# Sus scrofa NUP88, Nucleoporin 88

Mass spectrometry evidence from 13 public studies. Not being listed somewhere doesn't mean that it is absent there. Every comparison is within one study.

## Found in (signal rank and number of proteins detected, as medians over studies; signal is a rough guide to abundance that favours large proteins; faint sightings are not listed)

• endometrium — no. 1200 of 5100 (1 study)
• granulosa cells — no. 990 of 3100 (1 study)
• pancreatic ductal organoids — no. 1700 of 8300 (1 study)
• lung — no. 620 of 920 (1 study)
• anterior pituitary cells — no. 2400 of 6400 (1 study)
• pituitary gland — no. 2700 of 6400 (1 study)
• pancreas — no. 2700 of 6500 (2 studies, 2700 to 2800)
• airway leukocytes — no. 1700 of 2400 (1 study)
• liver — no. 2700 of 5600 (1 study)
• lung — no. 2900 of 6100 (1 study)
• jejunum — no. 2400 of 3500 (1 study)
• longissimus dorsi muscle — no. 3300 of 5100 (1 study)